## Amyloid beta (A4) protein (APP), Bos taurus [Q08E54]

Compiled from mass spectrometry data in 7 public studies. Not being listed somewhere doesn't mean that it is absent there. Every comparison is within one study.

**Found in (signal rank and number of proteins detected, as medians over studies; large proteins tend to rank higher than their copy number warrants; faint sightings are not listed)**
* vitreous humor | rank 31 of 1200 (1 study)
* testis | rank 400 of 4400 (1 study)
* myoblasts | rank 1300 of 4800 (1 study)
* anterior pituitary | rank 1200 of 3800 (1 study)
* granulosa cells | rank 2400 of 4100 (1 study)

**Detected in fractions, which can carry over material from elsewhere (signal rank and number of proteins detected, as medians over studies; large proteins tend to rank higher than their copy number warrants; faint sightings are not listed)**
* bone, hydroxylamine extract | rank 93 of 410 (1 study)
* bone, guanidine HCl extract | rank 160 of 620 (1 study)

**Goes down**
* TNFα/IL-6/sIL-6R cytokines vs untreated [culture medium of knee articular cartilage explants from 1-2-week-old calves]: 2.2× (n=3)
* dexamethasone vs untreated [culture medium of knee articular cartilage explants from 1-2-week-old calves]: 4.7× (n=3)
* dexamethasone vs none, both after mechanical injury [culture medium of knee articular cartilage explants from 1-2-week-old calves]: 6.1× (n=3)
* dexamethasone vs none, both with injury plus cytokines [culture medium of knee articular cartilage explants from 1-2-week-old calves]: 1.9× (n=3)